Os08g0234000, Os08g0234000 protein in Oryza sativa [Q6YYR2]

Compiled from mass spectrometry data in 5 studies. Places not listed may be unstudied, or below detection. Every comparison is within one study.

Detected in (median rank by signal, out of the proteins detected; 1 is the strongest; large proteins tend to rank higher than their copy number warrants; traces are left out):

leaf  rank 250 of 6200 (3 studies, 230 to 6500)
seedling  rank 240 of 4200 (1 study)
shoot (Oryza sativa with Rhizoctonia solani)  rank 320 of 4300 (1 study)
shoot  rank 390 of 4300 (1 study)
leaf (Oryza sativa with Schizotetranychus oryzae)  rank 270 of 510 (1 study)

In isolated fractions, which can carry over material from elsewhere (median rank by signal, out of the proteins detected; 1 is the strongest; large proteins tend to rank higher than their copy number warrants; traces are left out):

shoot, extracellular vesicles  rank 170 of 3900 (1 study)
shoot, extracellular vesicles (Oryza sativa with Rhizoctonia solani)  rank 330 of 3300 (1 study)